**BT_1828 Conserved protein, with a weak D-galactarate dehydratase/altronate hydrolase domain, Bacteroides thetaiotaomicron**

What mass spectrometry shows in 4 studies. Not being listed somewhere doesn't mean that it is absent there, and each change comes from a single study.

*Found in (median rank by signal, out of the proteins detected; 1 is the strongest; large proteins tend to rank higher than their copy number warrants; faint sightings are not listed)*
* cultured cells [#880 of 2000 (3 studies, 700 to 1200)]
* cultured cells (Bacteroides thetaiotaomicron with Agathobacter rectalis) [#1200 of 2000 (1 study)]

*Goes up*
* egg-white protein vs yeast protein as sole carbon source [Bacteroides thetaiotaomicron VPI-5482 cultures in minimal medium]: 3.7× (n=4)